## SUGT1 SGT1 homolog, MIS12 kinetochore complex assembly cochaperone, Chlorocebus sabaeus

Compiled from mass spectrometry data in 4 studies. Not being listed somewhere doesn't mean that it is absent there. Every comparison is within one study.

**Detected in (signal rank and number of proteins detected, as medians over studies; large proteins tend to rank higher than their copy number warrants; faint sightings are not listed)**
• COS-7 cells | rank 1300 of 7900 (1 study)
• Vero E6 cells (Chlorocebus sabaeus with Severe acute respiratory syndrome coronavirus 2) | rank 1000 of 4400 (3 studies, 770 to 1200)
• Vero E6 cells | rank 1700 of 5100 (2 studies, 870 to 2600)